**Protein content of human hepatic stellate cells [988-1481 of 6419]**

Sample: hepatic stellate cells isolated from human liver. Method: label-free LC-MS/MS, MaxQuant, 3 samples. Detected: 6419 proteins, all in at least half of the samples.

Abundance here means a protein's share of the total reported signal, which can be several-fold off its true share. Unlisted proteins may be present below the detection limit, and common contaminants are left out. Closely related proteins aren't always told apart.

| gene | abundance (%) | detected in |
| --- | --- | --- |
| SRP72 | 0.015 | 3/3 |
| RFTN1 | 0.015 | 3/3 |
| LNPK | 0.015 | 3/3 |
| SFN | 0.015 | 3/3 |
| DNM1L | 0.015 | 3/3 |
| PEBP1 | 0.014 | 3/3 |
| LOX | 0.014 | 3/3 |
| TWF1 | 0.014 | 3/3 |
| LPP | 0.014 | 3/3 |
| SLC35B2 | 0.014 | 3/3 |
| PELP1 | 0.014 | 3/3 |
| ADD3 | 0.014 | 3/3 |
| OPA1 | 0.014 | 3/3 |
| CNDP2 | 0.014 | 3/3 |
| TRPV2 | 0.014 | 3/3 |
| DNAJC10 | 0.014 | 3/3 |
| SLC25A4 | 0.014 | 3/3 |
| PBXIP1 | 0.014 | 3/3 |
| AP3M1 | 0.014 | 3/3 |
| RRAS2 | 0.014 | 3/3 |
| SLC16A1 | 0.014 | 3/3 |
| UQCRFS1/UQCRFS1P1 | 0.014 | 3/3 |
| PSME2 | 0.014 | 3/3 |
| DLAT | 0.014 | 3/3 |
| KRTCAP2 | 0.014 | 3/3 |
| PDGFRB | 0.014 | 3/3 |
| NDUFV1 | 0.014 | 3/3 |
| MFGE8 | 0.014 | 3/3 |
| PPP1CB | 0.014 | 3/3 |
| SSR3 | 0.014 | 3/3 |
| TMX1 | 0.014 | 3/3 |
| ATP6V1H | 0.014 | 3/3 |
| HMOX1 | 0.014 | 3/3 |
| KCTD12 | 0.014 | 3/3 |
| LAP3 | 0.014 | 3/3 |
| INF2 | 0.014 | 3/3 |
| HNRNPA0 | 0.014 | 3/3 |
| PSMD8 | 0.014 | 3/3 |
| AGPS | 0.014 | 3/3 |
| FLOT1 | 0.014 | 3/3 |
| HEXA | 0.014 | 3/3 |
| SDCBP | 0.014 | 3/3 |
| KPNA1 | 0.014 | 3/3 |
| NAP1L1 | 0.014 | 3/3 |
| GOLIM4 | 0.014 | 3/3 |
| SLC35F6 | 0.014 | 3/3 |
| RAB18 | 0.014 | 3/3 |
| PDHB | 0.014 | 3/3 |
| GPD2 | 0.014 | 3/3 |
| SNRPD3 | 0.014 | 3/3 |
| PSMC3 | 0.014 | 3/3 |
| FARSB | 0.014 | 3/3 |
| PYGL | 0.014 | 3/3 |
| ERGIC3 | 0.014 | 3/3 |
| CARS1 | 0.014 | 3/3 |
| FSTL1 | 0.014 | 3/3 |
| PSMB7 | 0.014 | 3/3 |
| RDH11 | 0.014 | 3/3 |
| PSMC4 | 0.013 | 3/3 |
| CLINT1 | 0.013 | 3/3 |
| XPOT | 0.013 | 3/3 |
| MFSD10 | 0.013 | 3/3 |
| PRPF19 | 0.013 | 3/3 |
| G3BP2 | 0.013 | 3/3 |
| ELOVL5 | 0.013 | 3/3 |
| ATP6AP1 | 0.013 | 3/3 |
| WASHC5 | 0.013 | 3/3 |
| COL5A2 | 0.013 | 3/3 |
| HNRNPUL1 | 0.013 | 3/3 |
| ACSL4 | 0.013 | 3/3 |
| NUDC | 0.013 | 3/3 |
| COTL1 | 0.013 | 3/3 |
| EIF4A2 | 0.013 | 3/3 |
| RAB1B | 0.013 | 3/3 |
| FUBP3 | 0.013 | 3/3 |
| SYPL1 | 0.013 | 3/3 |
| PSMD4 | 0.013 | 3/3 |
| BAG2 | 0.013 | 3/3 |
| TAP2 | 0.013 | 3/3 |
| NPC2 | 0.013 | 3/3 |
| ALDH3A2 | 0.013 | 3/3 |
| ATP2B1 | 0.013 | 3/3 |
| SRSF3 | 0.013 | 3/3 |
| VPS13C | 0.013 | 3/3 |
| THBS2 | 0.013 | 3/3 |
| FKBP4 | 0.013 | 3/3 |
| NIPSNAP3A | 0.013 | 3/3 |
| RPS15 | 0.013 | 3/3 |
| DHX15 | 0.013 | 3/3 |
| GNS | 0.013 | 3/3 |
| FAM3C | 0.013 | 3/3 |
| GSTM3 | 0.013 | 3/3 |
| RAB13 | 0.013 | 3/3 |
| GAA | 0.013 | 3/3 |
| TIMP1 | 0.013 | 3/3 |
| PRKAR2A | 0.013 | 3/3 |
| OPTN | 0.013 | 3/3 |
| NDUFS3 | 0.013 | 3/3 |
| PRMT5 | 0.013 | 3/3 |
| PPA1 | 0.013 | 3/3 |
| TUBB2B | 0.013 | 3/3 |
| TMEM167A | 0.013 | 3/3 |
| SIGMAR1 | 0.013 | 3/3 |
| ATP5PF | 0.013 | 3/3 |
| SF3A1 | 0.013 | 3/3 |
| RAB21 | 0.013 | 3/3 |
| APEX1 | 0.012 | 3/3 |
| FAM114A1 | 0.012 | 3/3 |
| TP53BP1 | 0.012 | 3/3 |
| FAM162A | 0.012 | 3/3 |
| CAV2 | 0.012 | 3/3 |
| USP5 | 0.012 | 3/3 |
| NAMPT | 0.012 | 3/3 |
| TOMM70 | 0.012 | 3/3 |
| RTN1 | 0.012 | 3/3 |
| RELA | 0.012 | 3/3 |
| IDH1 | 0.012 | 3/3 |
| NACA | 0.012 | 3/3 |
| PSME3 | 0.012 | 3/3 |
| TIMM44 | 0.012 | 3/3 |
| ARL1 | 0.012 | 3/3 |
| BANF1 | 0.012 | 3/3 |
| TSPAN3 | 0.012 | 3/3 |
| ENDOD1 | 0.012 | 3/3 |
| SEC24C | 0.012 | 3/3 |
| PMPCB | 0.012 | 3/3 |
| MAN2B1 | 0.012 | 3/3 |
| SNX18 | 0.012 | 3/3 |
| GSR | 0.012 | 3/3 |
| PGLS | 0.012 | 3/3 |
| PARP1 | 0.012 | 3/3 |
| SCAMP2 | 0.012 | 3/3 |
| HMGCL | 0.012 | 3/3 |
| AKR1C1 | 0.012 | 3/3 |
| SYNE1 | 0.012 | 3/3 |
| SEL1L | 0.012 | 3/3 |
| SPNS1 | 0.012 | 3/3 |
| FXR1 | 0.012 | 3/3 |
| PSMD7 | 0.012 | 3/3 |
| USP14 | 0.012 | 3/3 |
| ITGB5 | 0.012 | 3/3 |
| EPHA2 | 0.012 | 3/3 |
| AK4 | 0.012 | 3/3 |
| SLC25A20 | 0.012 | 3/3 |
| U2AF1 | 0.012 | 3/3 |
| PTPN1 | 0.012 | 3/3 |
| ABCC1 | 0.012 | 3/3 |
| TOR1AIP2 | 0.012 | 3/3 |
| PNPLA6 | 0.012 | 3/3 |
| AIMP2 | 0.012 | 3/3 |
| RAB5A | 0.012 | 3/3 |
| PTX3 | 0.012 | 3/3 |
| PSMD5 | 0.012 | 3/3 |
| CCAR2 | 0.012 | 3/3 |
| POFUT2 | 0.012 | 3/3 |
| ANTXR2 | 0.012 | 3/3 |
| ADAR | 0.012 | 3/3 |
| DHRS7 | 0.012 | 3/3 |
| RNF213 | 0.012 | 3/3 |
| THRAP3 | 0.012 | 3/3 |
| EIF4G2 | 0.012 | 3/3 |
| EIF3F | 0.011 | 3/3 |
| GSPT1 | 0.011 | 3/3 |
| MCU | 0.011 | 3/3 |
| MESD | 0.011 | 3/3 |
| TARDBP | 0.011 | 3/3 |
| SERINC1 | 0.011 | 3/3 |
| YIF1A | 0.011 | 3/3 |
| NDUFB10 | 0.011 | 3/3 |
| RHOC | 0.011 | 3/3 |
| ELOB | 0.011 | 3/3 |
| EIF3D | 0.011 | 3/3 |
| TXLNA | 0.011 | 3/3 |
| ABCE1 | 0.011 | 3/3 |
| PDLIM4 | 0.011 | 3/3 |
| CSRP2 | 0.011 | 3/3 |
| CSTB | 0.011 | 3/3 |
| STAT3 | 0.011 | 3/3 |
| DPM1 | 0.011 | 3/3 |
| BCAT2 | 0.011 | 3/3 |
| GRHPR | 0.011 | 3/3 |
| TTYH3 | 0.011 | 3/3 |
| PRAF2 | 0.011 | 3/3 |
| PPA2 | 0.011 | 3/3 |
| RANBP2 | 0.011 | 3/3 |
| H3C1 | 0.011 | 2/3 |
| NPC1 | 0.011 | 3/3 |
| GPX1 | 0.011 | 3/3 |
| PSMB3 | 0.011 | 3/3 |
| RAB3GAP2 | 0.011 | 3/3 |
| GNAS | 0.011 | 3/3 |
| NAGK | 0.011 | 3/3 |
| OLA1 | 0.011 | 3/3 |
| DYSF | 0.011 | 3/3 |
| UBE2N | 0.011 | 3/3 |
| CD47 | 0.011 | 3/3 |
| GORASP2 | 0.011 | 3/3 |
| MAN2A1 | 0.011 | 3/3 |
| ACOT7 | 0.011 | 3/3 |
| UBQLN1 | 0.011 | 3/3 |
| STMP1 | 0.011 | 3/3 |
| NUP93 | 0.011 | 3/3 |
| ACAD9 | 0.011 | 3/3 |
| RRP12 | 0.011 | 3/3 |
| NUMA1 | 0.011 | 3/3 |
| PPFIBP1 | 0.011 | 3/3 |
| RPL37A | 0.011 | 3/3 |
| WDFY1 | 0.011 | 3/3 |
| SRSF9 | 0.011 | 3/3 |
| ST13/ST13P5/ST13P4 | 0.011 | 3/3 |
| CDH13 | 0.011 | 3/3 |
| ESCO1 | 0.011 | 2/3 |
| ARL8A | 0.011 | 3/3 |
| MAP1LC3B/MAP1LC3B2 | 0.011 | 3/3 |
| EIF5 | 0.011 | 3/3 |
| LRRC47 | 0.011 | 3/3 |
| PREB | 0.011 | 3/3 |
| SNX1 | 0.011 | 3/3 |
| PEX11B | 0.011 | 3/3 |
| TSN | 0.011 | 3/3 |
| LOXL2 | 0.011 | 3/3 |
| PIGS | 0.011 | 3/3 |
| CEP170 | 0.011 | 3/3 |
| DIABLO | 0.011 | 3/3 |
| LTF | 0.011 | 3/3 |
| CDC37 | 0.011 | 3/3 |
| AP1M1 | 0.011 | 3/3 |
| SNRPA | 0.01 | 3/3 |
| NOP2 | 0.01 | 3/3 |
| S100A16 | 0.01 | 3/3 |
| ATP6V1C1 | 0.01 | 3/3 |
| RRAGC | 0.01 | 3/3 |
| CRYZ | 0.01 | 3/3 |
| GTPBP4 | 0.01 | 3/3 |
| LEMD2 | 0.01 | 3/3 |
| NPLOC4 | 0.01 | 3/3 |
| CAPRIN1 | 0.01 | 3/3 |
| NDUFA4 | 0.01 | 3/3 |
| ERH | 0.01 | 3/3 |
| GNAI3 | 0.01 | 3/3 |
| PAICS | 0.01 | 3/3 |
| TMEM126A | 0.01 | 3/3 |
| GOLGA3 | 0.01 | 3/3 |
| KDELR3 | 0.01 | 3/3 |
| SCCPDH | 0.01 | 3/3 |
| IVD | 0.01 | 3/3 |
| VPS29 | 0.01 | 3/3 |
| MFSD1 | 0.01 | 3/3 |
| NUP98 | 0.01 | 3/3 |
| DYNC1LI1 | 0.01 | 3/3 |
| HDGF | 0.01 | 3/3 |
| AP1G1 | 0.01 | 3/3 |
| LUZP1 | 0.01 | 3/3 |
| SPAG9 | 0.01 | 3/3 |
| ACSL1 | 0.01 | 3/3 |
| TOP1 | 0.01 | 3/3 |
| TAPBP | 0.01 | 3/3 |
| RMDN3 | 0.01 | 3/3 |
| EWSR1 | 0.01 | 3/3 |
| GDI1 | 0.01 | 3/3 |
| CPT2 | 0.01 | 3/3 |
| DDX6 | 0.01 | 3/3 |
| STIM1 | 0.01 | 3/3 |
| HSDL2 | 0.01 | 3/3 |
| ALDH1L1 | 0.01 | 3/3 |
| SLIRP | 0.01 | 3/3 |
| ACOX1 | 0.01 | 3/3 |
| MICAL2 | 0.01 | 3/3 |
| SDF2 | 0.01 | 3/3 |
| MT-CO1 | 0.01 | 3/3 |
| TMPO | 0.01 | 3/3 |
| OCIAD1 | 0.01 | 3/3 |
| ALG2 | 0.01 | 3/3 |
| ILVBL | 0.01 | 3/3 |
| NUP205 | 0.01 | 3/3 |
| DBNL | 0.01 | 3/3 |
| SUN2 | 0.01 | 3/3 |
| TBCD | 0.01 | 3/3 |
| TUBA4A | 0.01 | 3/3 |
| TPP2 | 0.0099 | 3/3 |
| RSU1 | 0.0099 | 3/3 |
| LIMS1 | 0.0099 | 3/3 |
| VAMP7 | 0.0098 | 3/3 |
| SNX17 | 0.0098 | 3/3 |
| CCDC80 | 0.0098 | 3/3 |
| ALG5 | 0.0098 | 3/3 |
| PDCD11 | 0.0098 | 3/3 |
| FARSA | 0.0098 | 3/3 |
| AFG3L2 | 0.0097 | 3/3 |
| DNAJA2 | 0.0097 | 3/3 |
| FAM98A | 0.0097 | 3/3 |
| ATP6AP2 | 0.0097 | 3/3 |
| GRN | 0.0097 | 3/3 |
| DHRS3 | 0.0096 | 3/3 |
| GNA13 | 0.0096 | 3/3 |
| MPZL1 | 0.0096 | 3/3 |
| SH3GLB1 | 0.0096 | 3/3 |
| LAMB2 | 0.0096 | 3/3 |
| SLC25A22 | 0.0096 | 3/3 |
| ACO1 | 0.0096 | 3/3 |
| TGOLN2 | 0.0096 | 3/3 |
| GRPEL1 | 0.0095 | 3/3 |
| MAP1S | 0.0095 | 3/3 |
| TPBG | 0.0095 | 3/3 |
| PKD2 | 0.0095 | 3/3 |
| CDK5RAP3 | 0.0095 | 3/3 |
| AIMP1 | 0.0095 | 3/3 |
| ADPGK | 0.0095 | 3/3 |
| PRRC2C | 0.0095 | 3/3 |
| PSPC1 | 0.0095 | 3/3 |
| VMP1 | 0.0095 | 3/3 |
| DHCR24 | 0.0094 | 3/3 |
| CD276 | 0.0094 | 3/3 |
| GOLGA4 | 0.0094 | 3/3 |
| SRSF10 | 0.0094 | 3/3 |
| EIF3I | 0.0094 | 3/3 |
| GYG1 | 0.0093 | 3/3 |
| TAP1 | 0.0093 | 3/3 |
| ANTXR1 | 0.0093 | 3/3 |
| MXRA8 | 0.0093 | 3/3 |
| COX5B | 0.0093 | 3/3 |
| EMD | 0.0093 | 3/3 |
| SH3BGRL3 | 0.0092 | 3/3 |
| ERLIN1 | 0.0092 | 3/3 |
| EIF4H | 0.0092 | 3/3 |
| TMED1 | 0.0092 | 3/3 |
| GET3 | 0.0092 | 3/3 |
| FKBP3 | 0.0092 | 3/3 |
| EIF6 | 0.0092 | 3/3 |
| HGS | 0.0092 | 3/3 |
| TWF2 | 0.0092 | 3/3 |
| HMGA1 | 0.0092 | 3/3 |
| TGFB1I1 | 0.0091 | 3/3 |
| CPD | 0.0091 | 3/3 |
| LTA4H | 0.0091 | 3/3 |
| PPME1 | 0.0091 | 3/3 |
| TNXB | 0.0091 | 3/3 |
| LAMTOR3 | 0.0091 | 3/3 |
| BGN | 0.0091 | 3/3 |
| TMEM30A | 0.0091 | 3/3 |
| LAMTOR1 | 0.0091 | 3/3 |
| ECI2 | 0.0091 | 3/3 |
| ACOT2 | 0.009 | 3/3 |
| FKBP11 | 0.009 | 3/3 |
| RDH14 | 0.009 | 3/3 |
| ARPC3 | 0.009 | 3/3 |
| SRI | 0.009 | 3/3 |
| CRIP2 | 0.009 | 3/3 |
| NAA15 | 0.009 | 3/3 |
| SRM | 0.009 | 3/3 |
| UQCRB | 0.009 | 3/3 |
| TMTC3 | 0.009 | 3/3 |
| OSTC | 0.0089 | 3/3 |
| FMC1/LUC7L2 | 0.0089 | 3/3 |
| MGAT1 | 0.0089 | 3/3 |
| AHCYL1 | 0.0089 | 3/3 |
| SARS1 | 0.0089 | 3/3 |
| CIRBP | 0.0089 | 3/3 |
| CD36 | 0.0089 | 2/3 |
| STAM2 | 0.0089 | 3/3 |
| STAT2 | 0.0089 | 3/3 |
| CFL2 | 0.0089 | 3/3 |
| NIPSNAP1 | 0.0089 | 3/3 |
| CHD4 | 0.0088 | 3/3 |
| PUF60 | 0.0088 | 3/3 |
| PEPD | 0.0088 | 3/3 |
| RAP2B | 0.0088 | 3/3 |
| MYO5A | 0.0088 | 3/3 |
| SPTLC1 | 0.0088 | 3/3 |
| SNTB2 | 0.0088 | 3/3 |
| ERG28 | 0.0088 | 3/3 |
| DOCK7 | 0.0088 | 3/3 |
| IDH3A | 0.0088 | 3/3 |
| LPCAT1 | 0.0088 | 3/3 |
| ALDH1A3 | 0.0088 | 3/3 |
| SCAMP1 | 0.0088 | 3/3 |
| DDX46 | 0.0088 | 3/3 |
| SWAP70 | 0.0088 | 3/3 |
| SNX3 | 0.0087 | 3/3 |
| AKR1A1 | 0.0087 | 3/3 |
| ABCC4 | 0.0087 | 3/3 |
| HNRNPH2 | 0.0087 | 3/3 |
| ERAP1 | 0.0087 | 3/3 |
| HINT1 | 0.0086 | 3/3 |
| EIF4B | 0.0086 | 3/3 |
| TUBB3 | 0.0086 | 3/3 |
| XRN2 | 0.0086 | 3/3 |
| MTCH1 | 0.0086 | 3/3 |
| VPS26A | 0.0086 | 3/3 |
| ANK3 | 0.0086 | 3/3 |
| EDIL3 | 0.0086 | 3/3 |
| PNN | 0.0086 | 3/3 |
| CTPS1 | 0.0086 | 3/3 |
| SRP68 | 0.0086 | 3/3 |
| SNRPA1 | 0.0086 | 3/3 |
| AP1B1 | 0.0085 | 3/3 |
| SH3GL1 | 0.0085 | 3/3 |
| ABCF1 | 0.0085 | 3/3 |
| CYP51A1 | 0.0085 | 3/3 |
| AGTRAP | 0.0085 | 3/3 |
| EXOC4 | 0.0085 | 3/3 |
| HARS1 | 0.0085 | 3/3 |
| SH3PXD2B | 0.0085 | 3/3 |
| NBAS | 0.0085 | 3/3 |
| MGARP | 0.0085 | 3/3 |
| FKBP2 | 0.0085 | 3/3 |
| SPECC1L | 0.0085 | 3/3 |
| GOLGA2 | 0.0084 | 3/3 |
| UBE2V1 | 0.0084 | 3/3 |
| PCMT1 | 0.0084 | 3/3 |
| PRRC1 | 0.0084 | 3/3 |
| LMOD1 | 0.0084 | 3/3 |
| EIF4E | 0.0084 | 3/3 |
| PPP2R2A | 0.0084 | 3/3 |
| RAB35 | 0.0084 | 3/3 |
| C1QBP | 0.0084 | 3/3 |
| TXNDC12 | 0.0084 | 3/3 |
| QSOX1 | 0.0083 | 3/3 |
| KDELR1 | 0.0083 | 3/3 |
| SLC44A2 | 0.0083 | 3/3 |
| GTF2I | 0.0083 | 3/3 |
| GART | 0.0083 | 3/3 |
| SEC23IP | 0.0083 | 3/3 |
| PMPCA | 0.0083 | 3/3 |
| TRIP6 | 0.0083 | 3/3 |
| C1orf198 | 0.0082 | 3/3 |
| NUDT21 | 0.0082 | 3/3 |
| CHP1 | 0.0082 | 3/3 |
| ELOC | 0.0082 | 3/3 |
| PFKM | 0.0082 | 3/3 |
| PRKACB | 0.0082 | 3/3 |
| NAT10 | 0.0082 | 3/3 |
| NUP155 | 0.0082 | 3/3 |
| EIF3K | 0.0082 | 3/3 |
| TM9SF4 | 0.0082 | 3/3 |
| FKBP1A | 0.0082 | 3/3 |
| PPP1R18 | 0.0082 | 3/3 |
| DPAGT1 | 0.0081 | 3/3 |
| GSDME | 0.0081 | 3/3 |
| PACSIN2 | 0.0081 | 3/3 |
| VPS18 | 0.0081 | 3/3 |
| EHHADH | 0.0081 | 3/3 |
| POLR2B | 0.0081 | 3/3 |
| TUBB8 | 0.0081 | 3/3 |
| TYK2 | 0.0081 | 2/3 |
| RAD50 | 0.008 | 3/3 |
| SYNJ2BP | 0.008 | 3/3 |
| DERL1 | 0.008 | 3/3 |
| ACOX3 | 0.008 | 3/3 |
| HIBADH | 0.008 | 3/3 |
| EDC4 | 0.008 | 3/3 |
| SNX2 | 0.0079 | 3/3 |
| CMAS | 0.0079 | 3/3 |
| ANP32A | 0.0079 | 3/3 |
| SPCS3 | 0.0079 | 3/3 |
| GIPC1 | 0.0079 | 3/3 |
| SAR1A | 0.0079 | 3/3 |
| CISD2 | 0.0079 | 3/3 |
| MYO18A | 0.0079 | 3/3 |
| LARP1 | 0.0079 | 3/3 |
| SLC30A1 | 0.0079 | 3/3 |
| BTF3L4 | 0.0078 | 3/3 |
| CNOT1 | 0.0078 | 3/3 |
| IER3IP1 | 0.0078 | 3/3 |
| CAST | 0.0078 | 3/3 |
| NDRG1 | 0.0078 | 3/3 |
| FILIP1L | 0.0078 | 3/3 |
| MPC2 | 0.0078 | 3/3 |
| ESD | 0.0078 | 3/3 |
| APOE | 0.0078 | 3/3 |
| TIMM50 | 0.0078 | 3/3 |
| FIS1 | 0.0078 | 3/3 |
| KDSR | 0.0078 | 3/3 |
| DNAJC5 | 0.0077 | 3/3 |
| SEC62 | 0.0077 | 3/3 |
| EGFR | 0.0077 | 3/3 |
| NDUFB4 | 0.0077 | 3/3 |
| EHD4 | 0.0077 | 3/3 |
| PYCR2 | 0.0077 | 3/3 |
| TRAM2 | 0.0076 | 3/3 |
| ECPAS | 0.0076 | 3/3 |
| ETFDH | 0.0076 | 3/3 |
| HGSNAT | 0.0076 | 3/3 |
| ATP6V1F | 0.0076 | 3/3 |
| TJP1 | 0.0076 | 3/3 |
| SPATS2L | 0.0076 | 3/3 |
| SBDS | 0.0075 | 3/3 |
| COPS4 | 0.0075 | 3/3 |
| CHCHD2/CHCHD2P9 | 0.0075 | 3/3 |
| SDHB | 0.0075 | 3/3 |
| ALDH6A1 | 0.0074 | 3/3 |
| MTX1 | 0.0074 | 3/3 |
| RRAGA/RRAGB | 0.0074 | 3/3 |
| SAR1B | 0.0074 | 3/3 |